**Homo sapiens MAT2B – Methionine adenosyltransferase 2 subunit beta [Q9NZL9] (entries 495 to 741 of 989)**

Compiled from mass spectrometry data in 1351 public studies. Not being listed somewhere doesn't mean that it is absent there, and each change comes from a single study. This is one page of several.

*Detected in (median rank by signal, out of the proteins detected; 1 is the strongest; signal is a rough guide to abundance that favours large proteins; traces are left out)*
• A549-hACE2 cells (Homo sapiens with Severe acute respiratory syndrome coronavirus 2): #1600 of 6700 (1 study)
• synovial membrane: #1700 of 7000 (1 study)
• A549-hACE2 cells: #1600 of 6700 (1 study)
• A549-ACE2 cells (Homo sapiens with Severe acute respiratory syndrome-related coronavirus): #1500 of 5700 (1 study)
• HLE-B3 cells: #1400 of 4600 (1 study)
• HepAD38 cells: #1300 of 4400 (1 study)
• Huh7 cells (Homo sapiens with SARS coronavirus): #1600 of 6500 (1 study)
• prostate cancer cells: #1800 of 8400 (2 studies, 920 to 2800)
• pelvis bone marrow: #1500 of 5500 (1 study)
• HPAC cells: #980 of 2400 (3 studies, 980 to 1000)
• Hs68 cells: #680 of 1200 (1 study)
• lymphoblastoid cells: #1200 of 3600 (2 studies)
• left atrium: #1500 of 5300 (1 study)
• A549 cells (Homo sapiens with Severe acute respiratory syndrome coronavirus 2): #1300 of 4100 (4 studies, 1100 to 1600)
• RPE1 cells: #1100 of 3000 (5 studies, 730 to 1700)
• anus: #1000 of 2600 (1 study)
• tubulointerstitium: #720 of 1300 (1 study)
• glioblastoma stem cells: #1200 of 3400 (1 study)
• HEK293T cells (Homo sapiens with Severe acute respiratory syndrome coronavirus 2): #1500 of 5200 (1 study)
• HPDE cells: #1000 of 2500 (1 study)
• monocyte-derived dendritic cells: #930 of 2100 (1 study)
• SNU-C5 cells: #1800 of 8000 (1 study)
• cultured breast cell line: #1700 of 6900 (1 study)
• bronchoalveolar lavage fluid: #1400 of 4600 (1 study)
• breast tumor: #1200 of 3700 (8 studies, middle half 910 to 1500)
• induced neurons: #1600 of 5900 (5 studies, 1000 to 2100)
• pancreatic cancer cells: #1600 of 6300 (3 studies, 860 to 2200)
• iPSC-derived cortical neurons: #1500 of 5500 (2 studies, 900 to 2100)
• A549-ACE2 cells: #1500 of 5700 (3 studies, 1200 to 1700)
• KMS-34 cells: #1400 of 4700 (1 study)
• H9 embryonic stem cells: #1400 of 4600 (1 study)
• H1688 cells: #950 of 2200 (1 study)
• MelJuSo cells: #1500 of 5000 (2 studies, 1100 to 1800)
• SNU-387 cells: #1600 of 6300 (2 studies, 820 to 2400)
• urothelial tumoroids: #1300 of 3800 (1 study)
• OKF6/TERT1 cells: #1300 of 4100 (1 study)
• DKFZ-BT66 cells: #1600 of 5700 (1 study)
• osteoblasts: #1700 of 7100 (1 study)
• 786-O cells: #630 of 920 (2 studies, 120 to 1100)
• cultured adipocytes: #1600 of 6000 (1 study)
• epithelial cells: #1100 of 2900 (1 study)
• iPSC-derived cardiac cells: #1700 of 6800 (1 study)
• menstrual blood-derived mesenchymal stem cells: #740 of 1300 (1 study)
• gastric tumor tissue immune cells: #840 of 1600 (1 study)
• embryonic stem cells: #1700 of 7100 (6 studies, 790 to 2700)
• urinary bladder: #1400 of 4600 (1 study)
• right ventricle myocardium: #1100 of 2600 (1 study)
• astrocytes (Homo sapiens with Severe acute respiratory syndrome coronavirus 2): #1600 of 5600 (1 study)
• melanoma tumor: #1100 of 2700 (1 study)
• SK-N-SH cells (Homo sapiens with Japanese encephalitis virus): #1200 of 3200 (1 study)
• MCF-7 cells: #1400 of 4600 (31 studies, middle half 1100 to 1700)
• hCMEC/D3 cells: #1600 of 5500 (2 studies, 1100 to 2100)
• bone marrow mesenchymal stromal cells: #1500 of 4800 (2 studies, 1400 to 1500)
• SK-HEP-1 cells: #1300 of 3600 (1 study)
• left ventricle myocardium: #1100 of 2700 (2 studies, 660 to 1600)
• regulatory T cells: #1200 of 3100 (1 study)
• cardiac fibroblasts: #1200 of 3200 (2 studies, 1000 to 1400)
• skin-derived mast cells: #1400 of 4100 (1 study)
• right atrium: #1500 of 5200 (2 studies, 1400 to 1600)
• LM2 cells: #1800 of 7400 (1 study)
• bile: #960 of 2000 (2 studies, 780 to 1100)
• Caki-1 cells: #1100 of 2800 (2 studies, 1000 to 1200)
• iPSC-derived astrocytes (Homo sapiens with JC polyomavirus): #1800 of 7600 (1 study)
• MDA-MB-231-LM2 cells: #1600 of 5600 (1 study)
• Hep3B2.1-7 cells: #1700 of 6600 (1 study)
• blood: #1200 of 3400 (1 study)
• iPSC-derived retinal pigment epithelium: #1900 of 7600 (1 study)
• ABC-1 cells: #1200 of 3300 (1 study)
• skull: #1400 of 4200 (2 studies, 1000 to 1700)
• SK-N-SH cells (Homo sapiens with West Nile virus): #1200 of 3200 (1 study)
• Caco-2 cells (Homo sapiens with Severe acute respiratory syndrome coronavirus 2): #1500 of 5100 (4 studies, 1300 to 1900)
• oocytes: #940 of 1900 (1 study)
• adipose tissue mast cells: #1200 of 3000 (1 study)
• HGEK-16 gingival keratinocytes (Homo sapiens with Aggregatibacter aphrophilus with Aggregatibacter actinomycetemcomitans): #1200 of 3300 (1 study)
• LGG275 astrocytoma cells: #1600 of 5300 (1 study)
• iPSC-derived neural stem cells (Homo sapiens with Dengue virus): #840 of 1500 (1 study)
• Patu-T cells: #1100 of 2800 (1 study)
• monocyte-derived macrophages: #1400 of 4300 (9 studies, middle half 1000 to 1500)
• HFFF-TERT fibroblasts (Homo sapiens with human cytomegalovirus): #1700 of 5800 (1 study)
• NCI-H23 cells: #1600 of 5400 (2 studies, 390 to 2800)
• Caco-2 cells: #1500 of 4900 (6 studies, 1200 to 2100)
• AGS cells: #1600 of 5300 (3 studies, 1500 to 1900)
• CD4+ CAR-T cells: #1600 of 5100 (1 study)
• HFF-1 cells (Homo sapiens with Monkeypox virus): #1200 of 3000 (1 study)
• A549 cells (Homo sapiens with Human adenovirus C serotype 5): #1600 of 5600 (1 study)
• iPSC-derived cardiomyocytes: #1700 of 6000 (7 studies, 1300 to 2100)
• CD8+ T cells: #1100 of 2600 (3 studies, 210 to 1200)
• skeletal muscle: #1200 of 3100 (8 studies, middle half 1000 to 1700)
• adrenal gland: #1800 of 6300 (3 studies, 420 to 1900)
• colon organoids: #1300 of 3300 (3 studies, 1000 to 1400)
• lung alveoli: #910 of 1700 (1 study)
• pancreatic duct-like organoids: #1600 of 5200 (2 studies, 1400 to 1800)
• ovarian carcinoma: #1500 of 4400 (1 study)
• RERF-LC-KJ cells: #1300 of 3300 (1 study)
• OMM2.5 cells: #1300 of 3400 (1 study)
• WI-38 cells: #1100 of 2500 (1 study)
• brain organoids (Homo sapiens with Oropouche virus): #1600 of 5200 (1 study)
• gingival epithelial cells: #750 of 1100 (1 study)
• cerebellum: #1400 of 3700 (5 studies, 820 to 1900)
• endometrium: #1400 of 4000 (1 study)
• HFF-1 cells (Homo sapiens with Human betaherpesvirus 5): #1600 of 5100 (1 study)
• fibroblasts: #1800 of 6800 (5 studies, 1200 to 3100)
• glioma stem cells: #1900 of 7000 (3 studies, 1100 to 4700)
• skin mast cells: #1200 of 2900 (1 study)
• meibomian gland carcinoma cells: #1400 of 3800 (1 study)
• HFFF2 cells (Homo sapiens with Human betaherpesvirus 5): #1900 of 6800 (1 study)
• OE33 cells: #1500 of 4600 (2 studies, 1300 to 1700)
• enteroids: #1800 of 6300 (1 study)
• CD4+CCR6+ T cells: #1600 of 5000 (1 study)
• SU.86.86 cells: #2000 of 7900 (1 study)
• umbilical cord blood: #1100 of 2200 (1 study)
• limbal epithelial stem cells: #1400 of 4100 (1 study)
• iPS cells: #1400 of 3800 (4 studies, 710 to 1700)
• CFPAC-1 cells: #1100 of 2200 (2 studies, 960 to 1200)
• semen: #960 of 1800 (1 study)
• pancreatic ductal adenocarcinoma cells: #860 of 1400 (1 study)
• kidney cortex: #1300 of 3100 (3 studies, 250 to 2000)
• ARPE-19 cells: #1800 of 6600 (2 studies, 1400 to 2300)
• C-33 A cells: #840 of 1400 (1 study)
• hepatocyte-like cells: #1300 of 3300 (1 study)
• JJN-3 cells: #2100 of 8400 (1 study)
• H1792 cells: #1200 of 2900 (1 study)
• retinal pigment epithelium: #1900 of 7100 (1 study)
• amygdala: #960 of 1700 (1 study)
• Hs 578T cells: #1700 of 5600 (2 studies, 710 to 2800)
• NCI-H1975 cells: #1700 of 5500 (2 studies, 1400 to 2000)
• mature scar: #870 of 1400 (1 study)
• PL45 cells: #1200 of 2500 (1 study)
• MUTZ-3 cells: #1500 of 4200 (1 study)
• SCC61 cells: #1300 of 3300 (1 study)
• air-liquid interface bronchial epithelial cultures (Homo sapiens with Rhinovirus C): #1000 of 1900 (1 study)
• visceral adipose tissue: #930 of 1600 (1 study)
• iPSC-derived neural stem cells (Homo sapiens with Zika virus): #900 of 1500 (1 study)
• seminal vesicle: #1000 of 1800 (1 study)
• OVCAR-3 cells: #2200 of 8700 (2 studies, 1100 to 3300)
• B cells: #1300 of 2900 (3 studies, 600 to 2200)
• GP2d cells: #1800 of 6200 (1 study)
• intestinal organoid monolayers (Homo sapiens with microbial community): #1900 of 6300 (1 study)
• SF188 cells: #1200 of 2800 (1 study)
• pancreas: #1200 of 2600 (5 studies, 590 to 1300)
• hippocampal graft (Homo sapiens with Mus musculus): #2100 of 7600 (1 study)
• lung: #1500 of 4000 (8 studies, middle half 1400 to 1700)
• OCI cells: #1300 of 2900 (1 study)
• OMM2.3 cells: #1400 of 3300 (1 study)
• astrocytes: #1500 of 4000 (3 studies, 750 to 1800)
• Expi293F cells: #1400 of 3400 (1 study)
• maternal-fetal contact region: #820 of 1200 (1 study)
• HFFF-TERT fibroblasts (Homo sapiens with Human betaherpesvirus 5): #2000 of 7000 (2 studies, 1800 to 2200)
• epidermis: #1200 of 2400 (2 studies, 830 to 1500)
• KBM-7 cells: #2100 of 7500 (1 study)
• bone marrow mesenchymal progenitor cells: #1400 of 3500 (1 study)
• brainstem: #1500 of 4000 (1 study)
• HMC3 cells: #2100 of 8100 (2 studies, 780 to 3500)
• conventional CD4+ T cells: #1300 of 3000 (1 study)
• SK-MEL-239 cells: #1600 of 4700 (1 study)
• skin: #1400 of 3200 (10 studies, middle half 940 to 1700)
• Huh7 cells (Homo sapiens with Severe acute respiratory syndrome coronavirus 2): #1800 of 5900 (2 studies, 1500 to 2200)
• VCaP cells: #1900 of 6300 (2 studies, 1300 to 2500)
• colon submucosa/wall: #1300 of 3000 (1 study)
• UPMM3 cells: #1400 of 3200 (1 study)
• heart: #1400 of 3500 (4 studies, 1000 to 1600)
• SK-N-SH cells: #1400 of 3300 (1 study)
• fibroblasts (Homo sapiens with human cytomegalovirus): #2000 of 6600 (1 study)
• OVCAR-8 cells: #1900 of 6000 (3 studies, 940 to 1900)
• BJ fibroblasts: #1200 of 2500 (1 study)
• paraganglioma: #1400 of 3500 (1 study)
• epidermis of skin equivalent: #1500 of 3700 (1 study)
• RMG-1 cells: #1200 of 2500 (1 study)
• LN-229 cells: #1300 of 2900 (1 study)
• monocytes: #1300 of 2900 (4 studies, 1200 to 1400)
• hepatic progenitor cells: #1400 of 3400 (1 study)
• HGEK-16 gingival keratinocytes (Homo sapiens with Aggregatibacter actinomycetemcomitans): #1400 of 3300 (1 study)
• iPSC-derived neural stem cells: #970 of 1500 (1 study)
• 143B cells: #1700 of 4500 (1 study)
• SK-BR-3 cells: #1900 of 5700 (2 studies, 1700 to 2000)
• circulating osteoprogenitor cells: #1300 of 2900 (1 study)
• hepatocyte spheroids: #1400 of 3200 (3 studies, 980 to 1600)
• BT-20 cells: #2000 of 6000 (2 studies, 1000 to 2900)
• dorsolateral prefrontal cortex: #1400 of 2800 (1 study)
• CD3+ T cells: #1400 of 3100 (1 study)
• alveolar type 2 epithelial cells: #1300 of 2600 (1 study)
• monocytes (Homo sapiens with Zika virus): #1400 of 2800 (1 study)
• thrombus: #1100 of 1800 (2 studies, 570 to 1600)
• honeycomb cyst airway: #1500 of 3500 (1 study)
• NCI-H838 cells: #1400 of 3100 (1 study)
• spleen: #1500 of 3200 (1 study)
• brown adipocytes: #1400 of 3100 (1 study)
• interventricular septum: #1900 of 5400 (1 study)
• LNCaP-abl cells: #1100 of 1900 (1 study)
• WM-266-4 cells: #1300 of 2500 (1 study)
• HFFF-TERT fibroblasts: #2100 of 6900 (2 studies, 1700 to 2600)
• tonsil: #1800 of 5000 (1 study)
• PC-3 and PC-3M cells: #1300 of 2600 (1 study)
• lung tumor: #1800 of 4700 (5 studies, 1300 to 2100)
• RD cells (Homo sapiens with Enterovirus A71): #1300 of 2600 (1 study)
• ChiPS4 cells: #1600 of 3900 (1 study)
• C3A cells: #1500 of 3400 (1 study)
• PeTa cells: #1600 of 3700 (1 study)
• renal proximal tubular epithelial cells (Homo sapiens with BK polyomavirus): #2300 of 7500 (1 study)
• CHP-212 cells: #1200 of 1900 (1 study)
• renal proximal tubular epithelial cells: #2300 of 7500 (1 study)
• CD8+ T cell clones: #1400 of 2800 (1 study)
• fibroblasts (Homo sapiens with Murine respirovirus): #2300 of 7300 (1 study)
• lung microvascular endothelial cells: #1800 of 4600 (1 study)
• platelets: #1600 of 3500 (3 studies, 970 to 2800)
• aortic smooth muscle cells: #1900 of 5300 (1 study)
• adipocytes: #1600 of 3700 (2 studies, 1600 to 1700)
• olfactory bulb: #1500 of 3000 (2 studies, 1100 to 1900)
• HCC827 cells: #1800 of 4500 (2 studies, 640 to 2900)
• SiHa cells (Homo sapiens with Human papillomavirus type 16): #1700 of 3900 (1 study)
• HFFF-TERT fibroblasts (Homo sapiens with Vaccinia virus): #2200 of 6900 (2 studies, 1800 to 2700)
• gastric tumor tissue: #1000 of 1500 (1 study)
• SW1710 cells: #1300 of 2500 (1 study)
• meninges: #1500 of 3100 (1 study)
• MCF7 and T47D cells: #2300 of 7400 (1 study)
• intestinal epithelial cell monolayers: #2000 of 5500 (1 study)
• iPSC-derived neurons: #2200 of 6800 (6 studies, 1000 to 2800)
• soleus muscle: #1600 of 3600 (1 study)
• 451Lu cells: #1700 of 4000 (1 study)
• urothelial cells: #2300 of 7500 (1 study)
• nasal epithelium ALI culture (Homo sapiens with Severe acute respiratory syndrome coronavirus 2): #1800 of 4300 (1 study)
• differentiated neural progenitor cells: #2100 of 5900 (1 study)
• thoracic aorta: #2200 of 6800 (1 study)
• H1944 cells: #1400 of 2700 (1 study)
• UPMM2 cells: #1500 of 3000 (1 study)
• urothelial cells (Homo sapiens with BK polyomavirus): #2400 of 7500 (1 study)
• TT cells: #2500 of 8100 (1 study)
• Huh7 cells (Homo sapiens with MERS coronavirus): #2300 of 6900 (1 study)
• nasal epithelium ALI culture: #1800 of 4300 (1 study)
• BE(2)-C cells: #2000 of 5400 (2 studies, 1900 to 2200)
• intrahepatic cholangiocarcinoma cell lines: #1400 of 2700 (1 study)
• fibroblastic foci: #1400 of 2700 (1 study)
• liver spheroids: #2100 of 5900 (1 study)
• small airway: #1400 of 2600 (1 study)
• iPSC-derived astrocytes: #2300 of 6800 (4 studies, 720 to 3900)
• WaGa cells (Homo sapiens with Merkel cell polyomavirus): #1800 of 4200 (1 study)
• tumor: #2200 of 6200 (1 study)
• NUGC cells: #1300 of 2200 (1 study)
• THP-1 macrophages (Homo sapiens with Vaccinia virus): #2400 of 7200 (1 study)
• Huh-7 Lunet cells: #1500 of 2700 (1 study)
• H226 cells: #1600 of 3100 (1 study)
• anterior lens capsule: #2100 of 5500 (1 study)
• K029A cells: #2300 of 6600 (1 study)
• thyroid: #1300 of 2200 (1 study)
• ascending colon: #1400 of 2300 (1 study)
• podocytes: #1500 of 2900 (1 study)
• Huh7 xenograft tumor (Homo sapiens with Mus musculus): #1900 of 4400 (1 study)